# rulQ RNA-binding protein YlxQ in Bacillus subtilis [P32729]

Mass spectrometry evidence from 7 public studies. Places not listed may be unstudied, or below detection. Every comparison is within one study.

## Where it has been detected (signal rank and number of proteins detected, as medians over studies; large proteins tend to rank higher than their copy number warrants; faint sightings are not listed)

- cultured cells; no. 920 of 1800 (4 studies, 660 to 1000)
- spores and germinating cells; no. 880 of 1500 (1 study)
- spores; no. 960 of 1800 (1 study)

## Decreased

- 3% ethanol (60 min) vs untreated — Bacillus subtilis PY79 wild-type cells — 2.4-fold (n=3)
- 3% ethanol (60 min) vs untreated, in stressosome deletion strain — Bacillus subtilis PY79 cells with clean deletion of rsbRA-rsbS and all other stressosome components — 1.7-fold (n=3)
- 3% ethanol (60 min) vs untreated, in rsbRA/rsbS stop-codon strain — Bacillus subtilis PY79 cells with stop codons in rsbRA and rsbS and deletion of other stressosome components — quantified only in Stop untreated (n=3)
- 20 h vs 8 h of biofilm growth — pellicle biofilm of Bacillus subtilis NCIB 3610 — 1.9-fold (n=3)